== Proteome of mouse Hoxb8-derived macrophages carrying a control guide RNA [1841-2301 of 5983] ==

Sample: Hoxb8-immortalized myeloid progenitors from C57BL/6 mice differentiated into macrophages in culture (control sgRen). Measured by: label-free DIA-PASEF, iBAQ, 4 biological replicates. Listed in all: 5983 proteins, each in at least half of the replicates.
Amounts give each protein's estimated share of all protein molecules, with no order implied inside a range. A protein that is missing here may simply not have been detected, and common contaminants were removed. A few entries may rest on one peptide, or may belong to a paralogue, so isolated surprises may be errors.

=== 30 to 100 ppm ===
* Aak1 – AP2-associated protein kinase 1
* Abcd3 – ATP-binding cassette sub-family D member 3
* Acot8 – Acyl-coenzyme A thioesterase 8
* Acss1 – Acetyl-coenzyme A synthetase 2-like, mitochondrial
* Adam10 – Disintegrin and metalloproteinase domain-containing protein 10
* Adap1 – ArfGAP with dual PH domains 1
* Adgre1 – Adhesion G protein-coupled receptor E1
* Ado – 2-aminoethanethiol dioxygenase
* Afg3l2 – Mitochondrial inner membrane m-AAA protease component AFG3L2
* Agl – Glycogen debranching enzyme
* Agpat4 – 1-acyl-sn-glycerol-3-phosphate acyltransferase delta
* Agpat5 – 1-acyl-sn-glycerol-3-phosphate acyltransferase epsilon
* Akr1e2 – 1,5-anhydro-D-fructose reductase
* Alad – Delta-aminolevulinic acid dehydratase
* Aldh1l1 – Cytosolic 10-formyltetrahydrofolate dehydrogenase
* Alg5 – Dolichyl-phosphate beta-glucosyltransferase
* Ampd2 – AMP deaminase 2
* Ankrd13a – Ankyrin repeat domain-containing protein 13A
* Ankrd44 – Serine/threonine-protein phosphatase 6 regulatory ankyrin repeat subunit B
* Apip – Methylthioribulose-1-phosphate dehydratase
* Apobec1 – C->U-editing enzyme APOBEC-1
* Appl2 – DCC-interacting protein 13-beta
* Arfgap1 – ADP-ribosylation factor GTPase-activating protein 1
* Arhgap15 – Rho GTPase-activating protein 15
* Arhgap18 – Rho GTPase-activating protein 18
* Arhgap30 – Rho GTPase activating protein 30
* Arhgef7 – Rho guanine nucleotide exchange factor 7
* Arl11 – ADP-ribosylation factor-like protein 11
* Arsa – Arylsulfatase A
* Atad1 – Outer mitochondrial transmembrane helix translocase
* Atad3a – ATPase family AAA domain-containing protein 3A
* Ate1 – Arginyl-tRNA--protein transferase 1
* Atp13a1 – Endoplasmic reticulum transmembrane helix translocase
* B3GNT2 – N-acetyllactosaminide beta-1,3-N-acetylglucosaminyltransferase 2
* B4galt1 – Beta-1,4-galactosyltransferase 1
* Babam1 – BRISC and BRCA1-A complex member 1
* Bcas2 – Pre-mRNA-splicing factor SPF27
* Bckdk – Branched-chain alpha-ketoacid dehydrogenase kinase
* Bcl2l11 – Bcl-2-like protein 11
* Bclaf1 – Bcl-2-associated transcription factor 1
* Bin3 – Bridging integrator 3
* Bnip1 – Vesicle transport protein SEC20
* Camk1 – Calcium/calmodulin-dependent protein kinase type 1
* Card19 – Caspase recruitment domain-containing protein 19
* Cbl – E3 ubiquitin-protein ligase CBL
* Ccar1 – Cell division cycle and apoptosis regulator protein 1
* Ccar2 – Cell cycle and apoptosis regulator protein 2
* Ccdc25 – Coiled-coil domain-containing protein 25
* Ccdc93 – Coiled-coil domain-containing protein 93
* Ccr2 – C-C chemokine receptor type 2
* Cdc5l – Cell division cycle 5-like protein
* Cdk5rap3 – CDK5 regulatory subunit-associated protein 3
* Cebpb – CCAAT/enhancer-binding protein beta
* Cert1 – Ceramide transfer protein
* Cfl2 – Cofilin-2
* Cggbp1 – CGG triplet repeat-binding protein 1
* Chmp6 – Charged multivesicular body protein 6
* Ciao1 – Probable cytosolic iron-sulfur protein assembly protein CIAO1
* Ciao2b – Cytosolic iron-sulfur assembly component 2B
* Ckap4 – Cytoskeleton-associated protein 4
* Clec10a – C-type lectin domain family 10 member A
* Clec4d – C-type lectin domain family 4 member D
* Cln8 – Protein CLN8
* Clybl – Citramalyl-CoA lyase, mitochondrial
* Cnot9 – CCR4-NOT transcription complex subunit 9
* Coa3 – Cytochrome c oxidase assembly factor 3 homolog, mitochondrial
* Coa6 – Cytochrome c oxidase assembly factor 6 homolog
* Coasy – Bifunctional coenzyme A synthase
* Commd5 – COMM domain-containing protein 5
* Coro2a – Coronin-2A
* Cpox – Oxygen-dependent coproporphyrinogen-III oxidase, mitochondrial
* Cpped1 – Serine/threonine-protein phosphatase CPPED1
* Cpsf3 – Cleavage and polyadenylation specificity factor subunit 3
* Cr1l – Complement component receptor 1-like protein
* Cryz – Quinone oxidoreductase
* Cryzl1 – Quinone oxidoreductase-like protein 1
* Csnk2a2 – Casein kinase II subunit alpha'
* Ctbp2 – C-terminal-binding protein 2
* Ctbs – Di-N-acetylchitobiase
* Ctnna1 – Catenin alpha-1
* Ctps1 – CTP synthase 1
* Cul1 – Cullin-1
* Cul2 – Cullin-2
* Cwc15 – Spliceosome-associated protein CWC15 homolog
* Cyp4f16 – Cytochrome P450 CYP4F16
* Cyth1 – Cytohesin 1
* Daglb – Diacylglycerol lipase-beta
* Dcaf7 – DDB1- and CUL4-associated factor 7
* Dcakd – Dephospho-CoA kinase domain-containing protein
* Dctn4 – Dynactin subunit 4
* Ddx23 – RNA helicase
* Dennd10 – DENN domain-containing protein 10
* Dennd4c – DENN domain-containing protein 4C
* Denr – Density-regulated protein
* Dhodh – Dihydroorotate dehydrogenase (quinone), mitochondrial
* Dhrs4 – Dehydrogenase/reductase SDR family member 4
* Dnajb1 – DnaJ homolog subfamily B member 1
* Dnmt1 – DNA (cytosine-5)-methyltransferase 1
* Dock10 – Dedicator of cytokinesis protein 10
* Dpm3 – Dolichol-phosphate mannosyltransferase subunit 3
* Dpy30 – Protein dpy-30 homolog
* Dtymk – Thymidylate kinase
* Dut – Deoxyuridine 5'-triphosphate nucleotidohydrolase
* Edf1 – Endothelial differentiation-related factor 1
* Eif1ax – Eukaryotic translation initiation factor 1A, X-chromosomal
* Eif2b2 – Translation initiation factor eIF2B subunit beta
* Eif2b3 – eIF-2B GDP-GTP exchange factor subunit gamma
* Eif2d – Eukaryotic translation initiation factor 2D
* Eif4b – Eukaryotic translation initiation factor 4B
* Eif4ebp1 – Eukaryotic translation initiation factor 4E-binding protein 1
* Eipr1 – EARP and GARP complex-interacting protein 1
* Enoph1 – Enolase-phosphatase E1
* Ensa – Alpha-endosulfine
* Entpd1 – Ectonucleoside triphosphate diphosphohydrolase 1
* Epb41l1 – Erythrocyte membrane protein band 4.1 like 1
* Epn1 – Epsin-1
* Eps15 – Epidermal growth factor receptor substrate 15
* Eps15l1 – Epidermal growth factor receptor substrate 15-like 1
* Eps8 – Epidermal growth factor receptor kinase substrate 8
* Erlec1 – Endoplasmic reticulum lectin 1
* Erlin1 – Erlin-1
* Ermp1 – Endoplasmic reticulum metallopeptidase 1
* Exoc2 – Exocyst complex component 2
* Exoc3 – Exocyst complex component 3
* Exoc4 – Exocyst complex component 4
* Exog – Nuclease EXOG, mitochondrial
* Exosc4 – Exosome complex component RRP41
* Exosc6 – Exosome complex component MTR3
* Faf1 – FAS-associated factor 1
* Fahd2a – Oxaloacetate tautomerase Fahd2a, mitochondrial
* Fam114a2 – Protein FAM114A2
* Fam136a – Protein FAM136A
* Fam50a – Protein FAM50A
* Fes – Tyrosine-protein kinase Fes/Fps
* Fgd4 – FYVE, RhoGEF and PH domain-containing protein 4
* Fkbp11 – Peptidyl-prolyl cis-trans isomerase FKBP11
* Fkbp5 – Peptidyl-prolyl cis-trans isomerase FKBP5
* Flot1 – Flotillin-1
* Flot2 – Flotillin-2
* Fnta – Protein farnesyltransferase/geranylgeranyltransferase type-1 subunit alpha
* Frg1 – Protein FRG1
* Fxr1 – RNA-binding protein FXR1
* Gabarapl1 – Gamma-aminobutyric acid receptor-associated protein-like 1
* Gabarapl2 – Gamma-aminobutyric acid receptor-associated protein-like 2
* Gadd45gip1 – Large ribosomal subunit protein mL64
* Galm – Galactose mutarotase
* Galnt1 – Polypeptide N-acetylgalactosaminyltransferase 1
* Gapvd1 – GTPase-activating protein and VPS9 domain-containing protein 1
* Gca – Grancalcin
* Gcat – 2-amino-3-ketobutyrate coenzyme A ligase, mitochondrial
* Gcn1 – Stalled ribosome sensor GCN1
* Gfm1 – Elongation factor G, mitochondrial
* Gga1 – ADP-ribosylation factor-binding protein GGA1
* Ghitm – Growth hormone-inducible transmembrane protein
* Gipc1 – PDZ domain-containing protein GIPC1
* Git2 – GIT ArfGAP 2
* Glyr1 – Cytokine-like nuclear factor N-PAC
* Gm21992 – Predicted gene 21992
* Gmds – GDP-mannose 4,6 dehydratase
* Gng5 – Guanine nucleotide-binding protein G(I)/G(S)/G(O) subunit gamma-5
* GOLGA7B – Golgin subfamily A member 7B
* Gosr1 – Golgi SNAP receptor complex member 1
* Grcc10 – Protein C10
* Gspt2 – Eukaryotic peptide chain release factor GTP-binding subunit ERF3B
* Gss – Glutathione synthetase
* Gstk1 – Glutathione S-transferase kappa 1
* Gstt3 – Glutathione S-transferase theta-3
* Gtf2b – Transcription initiation factor IIB
* Gtpbp1 – GTP-binding protein 1
* Guk1 – Guanylate kinase
* H1-2 – Histone H1.2
* Hat1 – Histone acetyltransferase type B catalytic subunit
* Hdac1 – Histone deacetylase 1
* Hdac10 – Polyamine deacetylase HDAC10
* Hectd3 – E3 ubiquitin-protein ligase HECTD3
* Hgsnat – Heparan-alpha-glucosaminide N-acetyltransferase
* Hip1 – Huntingtin-interacting protein 1
* Hmgcs1 – Hydroxymethylglutaryl-CoA synthase, cytoplasmic
* Hopx – Homeodomain-only protein
* Hpf1 – Histone PARylation factor 1
* Hpgds – Hematopoietic prostaglandin D synthase
* Hras – GTPase HRas
* Hsd17b8 – (3R)-3-hydroxyacyl-CoA dehydrogenase
* Hspa14 – Heat shock 70 kDa protein 14
* Icam1 – Intercellular adhesion molecule 1
* Ifih1 – Interferon-induced helicase C domain-containing protein 1
* Igbp1 – Immunoglobulin-binding protein 1
* Igtp – Immunity-related GTPase family M protein 3
* Ikbkb – IkappaB kinase
* Il7r – Interleukin-7 receptor subunit alpha
* Ilf2 – Interleukin enhancer-binding factor 2
* Ilvbl – 2-hydroxyacyl-CoA lyase 2
* Imp3 – U3 small nucleolar ribonucleoprotein protein IMP3
* Inf2 – Inverted formin, FH2 and WH2 domain containing
* Isoc1 – Isochorismatase domain-containing protein 1
* Itga4 – Alpha-4 integrin
* Itgal – Integrin alpha-L
* Kpna2 – Importin subunit alpha-1
* Larp4b – La-related protein 4B
* Lcmt1 – Leucine carboxyl methyltransferase 1
* Ldlrap1 – Low density lipoprotein receptor adapter protein 1
* Lemd2 – LEM domain-containing protein 2
* Lilrb4b – Leukocyte immunoglobulin-like receptor subfamily B member 4B
* Lima1 – LIM domain and actin-binding protein 1
* Lrch4 – Leucine-rich repeat and calponin homology domain-containing protein 4
* Lrrc20 – Leucine-rich repeat-containing protein 20
* Lrrfip2 – Leucine-rich repeat flightless-interacting protein 2
* Lsm12 – Protein LSM12
* Lss – Lanosterol synthase
* Luc7l3 – Luc7-like protein 3
* Lzic – Protein LZIC
* Man2c1 – Alpha-mannosidase 2C1
* Manba – Beta-mannosidase
* Map7d1 – MAP7 domain-containing protein 1
* Mapre2 – Microtubule-associated protein RP/EB family member 2
* Mbp – Myelin basic protein
* Mcemp1 – Mast cell-expressed membrane protein 1
* Mcrip1 – Mapk-regulated corepressor-interacting protein 1
* Mgat1 – Alpha-1,3-mannosyl-glycoprotein 2-beta-N-acetylglucosaminyltransferase
* Mgat2 – Alpha-1,6-mannosyl-glycoprotein 2-beta-N-acetylglucosaminyltransferase
* Mlkl – Mixed lineage kinase domain-like protein
* Mmut – Methylmalonyl-CoA mutase, mitochondrial
* Mrpl11 – Large ribosomal subunit protein uL11m
* Mrpl15 – Large ribosomal subunit protein uL15m
* Mrpl17 – Large ribosomal subunit protein bL17m
* Mrpl18 – Large ribosomal subunit protein uL18m
* Mrpl19 – Large ribosomal subunit protein bL19m
* Mrpl24 – Large ribosomal subunit protein uL24m
* Mrpl27 – Large ribosomal subunit protein bL27m
* Mrpl28 – Large ribosomal subunit protein bL28m
* Mrpl37 – Large ribosomal subunit protein mL37
* Mrpl41 – Large ribosomal subunit protein mL41
* Mrpl43 – Large ribosomal subunit protein mL43
* Mrpl49 – Large ribosomal subunit protein mL49
* Mrpl51 – Large ribosomal subunit protein mL51
* Mrpl9 – Large ribosomal subunit protein bL9m
* Mrps17 – Small ribosomal subunit protein uS17m
* Mrps21 – Small ribosomal subunit protein bS21m
* Mrps22 – Small ribosomal subunit protein mS22
* Mrps25 – Small ribosomal subunit protein mS25
* Mrps27 – Small ribosomal subunit protein mS27
* Mrps31 – Small ribosomal subunit protein mS31
* Mrto4 – mRNA turnover protein 4 homolog
* Mta2 – Metastasis-associated protein MTA2
* Mta3 – Metastasis associated 3
* Mtarc2 – Mitochondrial amidoxime reducing component 2
* Mtmr6 – Phosphatidylinositol-3,5-bisphosphate 3-phosphatase MTMR6
* Mtrex – Exosome RNA helicase MTR4
* Mvd – Diphosphomevalonate decarboxylase
* Myd88 – Myeloid differentiation primary response protein MyD88
* Mydgf – Myeloid-derived growth factor
* Myef2 – Myelin expression factor 2
* Myl12a – Myosin, light chain 12A, regulatory, non-sarcomeric
* Myo18a – Unconventional myosin-XVIIIa
* Myo9b – Myosin IXb
* Nagpa – N-acetylglucosamine-1-phosphodiester alpha-N-acetylglucosaminidase
* Nat2 – Arylamine N-acetyltransferase 2
* Ncapg2 – Condensin-2 complex subunit G2
* Ncbp1 – Nuclear cap-binding protein subunit 1
* Nck1 – SH2/SH3 adapter protein Nck1
* Ndufa3 – NADH dehydrogenase [ubiquinone] 1 alpha subcomplex subunit 3
* Ndufaf2 – NADH dehydrogenase [ubiquinone] 1 alpha subcomplex assembly factor 2
* Nek9 – Serine/threonine-protein kinase Nek9
* Neu1 – Sialidase-1
* Nfs1 – Cysteine desulfurase
* Nit1 – Deaminated glutathione amidase
* Nln – Neurolysin, mitochondrial
* Nme3 – Nucleoside diphosphate kinase 3
* Nmi – N-myc-interactor
* Nop10 – H/ACA ribonucleoprotein complex subunit 3
* Nrbp1 – Nuclear receptor-binding protein
* Nrm – Nurim
* Nt5c3a – Cytosolic 5'-nucleotidase 3A
* Nudt5 – ADP-sugar pyrophosphatase
* Numa1 – Nuclear mitotic apparatus protein 1
* Numb – Protein numb homolog
* Nup37 – Nucleoporin Nup37
* Nup43 – Nucleoporin Nup43
* Nup54 – Nuclear pore complex protein Nup54
* Nup88 – Nuclear pore complex protein Nup88
* Ogfr – Opioid growth factor receptor
* Opa1 – Dynamin-like GTPase OPA1, mitochondrial
* Osbp – Oxysterol-binding protein 1
* Osgep – N(6)-L-threonylcarbamoyladenine synthase
* Otulin – Ubiquitin thioesterase otulin
* Oxr1 – Oxidation resistance protein 1
* Papss1 – Bifunctional 3'-phosphoadenosine 5'-phosphosulfate synthase 1
* Parp14 – Protein mono-ADP-ribosyltransferase PARP14
* Pbk – Lymphokine-activated killer T-cell-originated protein kinase
* Pcnp – PEST proteolytic signal-containing nuclear protein
* Pctp – Phosphatidylcholine transfer protein
* Pdk3 – [Pyruvate dehydrogenase (acetyl-transferring)] kinase isozyme 3, mitochondrial
* Pdlim2 – PDZ and LIM domain protein 2
* Pelp1 – Proline-, glutamic acid- and leucine-rich protein 1
* Pex11b – Peroxisomal membrane protein 11B
* Pigk – GPI-anchor transamidase
* Pigt – GPI-anchor transamidase component PIGT
* Pik3ap1 – Phosphoinositide 3-kinase adapter protein 1
* Pik3r1 – Phosphatidylinositol 3-kinase regulatory subunit alpha
* Pirb – Paired immunoglobulin-like receptor B
* Plekhf2 – Pleckstrin homology domain-containing family F member 2
* Plekho1 – Pleckstrin homology domain-containing family O member 1
* Plxnb2 – Plexin-B2
* Pml – Protein PML
* Polr2b – DNA-directed RNA polymerase II subunit RPB2
* Polr2c – DNA-directed RNA polymerase II subunit RPB3
* Polr2e – DNA-directed RNA polymerases I, II, and III subunit RPABC1
* Polr2l – DNA-directed RNA polymerases I, II, and III subunit RPABC5
* Pomp – Proteasome maturation protein
* Ppm1b – Protein phosphatase 1B
* Ppm1h – Protein phosphatase 1H
* Ppp1r12a – Protein phosphatase 1 regulatory subunit 12A
* Ppp1r21 – Protein phosphatase 1 regulatory subunit 21
* Ppp1r9b – Neurabin-2
* Ppp2ca – Serine/threonine-protein phosphatase 2A catalytic subunit alpha isoform
* Ppp2r5e – Serine/threonine-protein phosphatase 2A 56 kDa regulatory subunit epsilon isoform
* Ppp3ca – Protein phosphatase 3 catalytic subunit alpha
* Pqbp1 – Polyglutamine-binding protein 1
* Prkab1 – 5'-AMP-activated protein kinase subunit beta-1
* Prkaca – cAMP-dependent protein kinase catalytic subunit alpha
* Prpf4 – U4/U6 small nuclear ribonucleoprotein Prp4
* Prpf6 – Pre-mRNA-processing factor 6
* Prps2 – Ribose-phosphate pyrophosphokinase 2
* Prpsap2 – Phosphoribosyl pyrophosphate synthase-associated protein 2
* Psmg1 – Proteasome assembly chaperone 1
* Psph – Phosphoserine phosphatase
* Ptpn12 – Tyrosine-protein phosphatase non-receptor type 12
* Rab11fip5 – RAB11 family interacting protein 5 (class I)
* Rab3gap1 – Rab3 GTPase-activating protein catalytic subunit
* Rab3gap2 – RAB3 GTPase activating protein subunit 2
* Rabggta – Geranylgeranyl transferase type-2 subunit alpha
* Rabif – Guanine nucleotide exchange factor MSS4
* Rad21 – Double-strand-break repair protein rad21 homolog
* Rbbp9 – Serine hydrolase RBBP9
* Rbm25 – RNA-binding protein 25
* Rbm7 – RNA-binding protein 7
* Rbpms – RNA-binding protein with multiple splicing
* Retreg3 – Reticulophagy regulator 3
* Rgs14 – Regulator of G-protein signaling 14
* Ric8a – Chaperone Ric-8A
* Rilpl2 – RILP-like protein 2
* Ripk3 – Receptor-interacting serine/threonine-protein kinase 3
* Rnf114 – E3 ubiquitin-protein ligase RNF114
* Rnf126 – E3 ubiquitin-protein ligase RNF126
* Rnf13 – E3 ubiquitin-protein ligase RNF13
* Rock1 – Rho-associated protein kinase 1
* Rock2 – Rho-associated protein kinase
* Rpia – Ribose-5-phosphate isomerase
* Rpl7l1 – Large ribosomal subunit protein uL30-like 1
* Rps6ka1 – non-specific serine/threonine protein kinase
* S100a1 – Protein S100-A1
* S2bpcox16 – Cytochrome c oxidase assembly protein COX16 homolog, mitochondrial
* Samd9l – Sterile alpha motif domain containing 9-like
* Sart3 – Spliceosome associated factor 3, U4/U6 recycling protein
* Sbds – Ribosome maturation protein SBDS
* Scarb2 – Lysosome membrane protein 2
* Sec62 – Translocation protein SEC62
* Sel1l – Protein sel-1 homolog 1
* Selenot – Thioredoxin reductase-like selenoprotein T
* Setd3 – Actin-histidine N-methyltransferase
* Shmt1 – Serine hydroxymethyltransferase, cytosolic
* Skic8 – Superkiller complex protein 8
* Slc25a22 – Mitochondrial glutamate carrier 1
* Slfn1 – Schlafen family member 1
* Slk – STE20-like serine/threonine-protein kinase
* Smad2 – Mothers against decapentaplegic homolog 2
* Smap – Small acidic protein
* Smap1 – Stromal membrane-associated protein 1
* Smap2 – Stromal membrane-associated protein 2
* Smarca5 – SWI/SNF-related matrix-associated actin-dependent regulator of chromatin subfamily A member 5
* Smarcd2 – SWI/SNF-related matrix-associated actin-dependent regulator of chromatin subfamily D member 2
* Smc2 – Structural maintenance of chromosomes protein 2
* Smc3 – Structural maintenance of chromosomes protein 3
* Smim12 – Small integral membrane protein 12
* Snrnp27 – U4/U6.U5 small nuclear ribonucleoprotein 27 kDa protein
* Sntb2 – Beta-2-syntrophin
* Snx30 – Sorting nexin-30
* Snx8 – Sorting nexin-8
* Sowahc – Ankyrin repeat domain-containing protein SOWAHC
* Spc24 – Kinetochore protein Spc24
* Spg21 – Maspardin
* Spryd7 – SPRY domain-containing protein 7
* Srgap2 – SLIT-ROBO Rho GTPase-activating protein 2
* Srpra – Signal recognition particle receptor subunit alpha
* Stat5a – Signal transducer and activator of transcription 5A
* Steap3 – STEAP family member 3
* Stk38 – Serine/threonine-protein kinase 38
* Stx5 – Syntaxin-5
* Stxbp3 – Syntaxin-binding protein 3
* Sumf2 – Inactive C-alpha-formylglycine-generating enzyme 2
* Syap1 – Synapse-associated protein 1
* Syne3 – Nesprin-3
* Synj1 – phosphoinositide 5-phosphatase
* Tax1bp3 – Tax1-binding protein 3
* Tbc1d10b – TBC1 domain family member 10B
* Tbc1d17 – TBC1 domain family member 17
* Tbc1d22a – TBC1 domain family member 22A
* Tbcd – Tubulin-specific chaperone D
* Tbrg4 – FAST kinase domain-containing protein 4
* Tcerg1 – Transcription elongation regulator 1
* Tifab – TRAF-interacting protein with FHA domain-containing protein B
* Timm10 – Mitochondrial import inner membrane translocase subunit Tim10
* Timm8b – Mitochondrial import inner membrane translocase subunit Tim8 B
* Timm9 – Mitochondrial import inner membrane translocase subunit Tim9
* Tlr13 – Toll-like receptor 13
* Tlr9 – Toll-like receptor 9
* Tmem126a – Transmembrane protein 126A
* Tmem165 – Putative divalent cation/proton antiporter TMEM165
* Tmem214 – Transmembrane protein 214
* Tns3 – Tensin-3
* Top2b – DNA topoisomerase 2-beta
* Tor1a – Torsin-1A
* Tprkb – EKC/KEOPS complex subunit Tprkb
* Trabd – TraB domain-containing protein
* Tram1 – Translocating chain-associated membrane protein 1
* Trappc1 – Trafficking protein particle complex subunit 1
* Trappc2 – Trafficking protein particle complex subunit 2
* Trappc2l – Trafficking protein particle complex subunit 2-like protein
* Trappc4 – Trafficking protein particle complex subunit 4
* Trappc5 – Trafficking protein particle complex subunit 5
* Trem2 – Triggering receptor expressed on myeloid cells 2
* Trmt10c – tRNA methyltransferase 10 homolog C
* Tsg101 – Tumor susceptibility gene 101 protein
* Ttc1 – Tetratricopeptide repeat protein 1
* Ttc22 – Tetratricopeptide repeat protein 22
* Tubal3 – Tubulin alpha chain-like 3
* Tubg1 – Tubulin gamma-1 chain
* Txnrd2 – thioredoxin-disulfide reductase
* U2surp – U2 snRNP-associated SURP motif-containing protein
* Uba3 – NEDD8-activating enzyme E1 catalytic subunit
* Ube2v2 – Ubiquitin-conjugating enzyme E2 variant 2
* Ube3a – Ubiquitin-protein ligase E3A
* Ubqln2 – Ubiquilin-2
* Ubr4 – E3 ubiquitin-protein ligase UBR4
* Ubxn4 – UBX domain-containing protein 4
* Ubxn6 – UBX domain-containing protein 6
* Ugdh – UDP-glucose 6-dehydrogenase
* Unc119 – Protein unc-119 homolog A
* Usp47 – Ubiquitin carboxyl-terminal hydrolase 47
* Vcpip1 – ubiquitinyl hydrolase 1
* Vhl – von Hippel-Lindau disease tumor suppressor
* Vmp1 – Vacuole membrane protein 1
* Vps11 – Vacuolar protein sorting-associated protein 11 homolog
* Vps16 – Vacuolar protein sorting-associated protein 16 homolog
* Vps26c – Vacuolar protein sorting-associated protein 26C
* Vps39 – Vam6/Vps39-like protein
* Vps4a – Vacuolar protein sorting-associated protein 4A
* Vps51 – Vacuolar protein sorting-associated protein 51 homolog
* Washc1 – WASH complex subunit 1
* Washc2 – WASH complex subunit 2
* Washc4 – WASH complex subunit 4
* Washc5 – WASH complex subunit 5
* Wdfy4 – WD repeat- and FYVE domain-containing protein 4
* Wdr5 – WD repeat-containing protein 5
* Wipf1 – WAS/WASL-interacting protein family member 1
* Xrn2 – 5'-3' exoribonuclease 2
* Ythdf3 – YTH domain-containing family protein 3
* Zc3hav1 – Zinc finger CCCH type, antiviral 1
* Znf207 – BUB3-interacting and GLEBS motif-containing protein ZNF207
* Znrf2 – E3 ubiquitin-protein ligase ZNRF2
* Zpr1 – Zinc finger protein ZPR1